## Polynucleotide 5'-hydroxyl-kinase grc3 (grc3), Schizosaccharomyces pombe

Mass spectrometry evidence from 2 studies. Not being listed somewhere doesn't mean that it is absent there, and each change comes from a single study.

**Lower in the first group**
  phosphate-free medium for 8 h vs before starvation [Schizosaccharomyces pombe whole-cell lysates]: 1.6×
  phosphate-free medium for 12 h vs before starvation [Schizosaccharomyces pombe whole-cell lysates]: 1.6×
  phosphate-free medium for 24 h vs before starvation [Schizosaccharomyces pombe whole-cell lysates]: 1.6×
  phosphate starvation for 12 h vs phosphate-replete medium [culture medium of Schizosaccharomyces pombe cells grown in defined synthetic medium for 12 h]: 2.6× (n=3)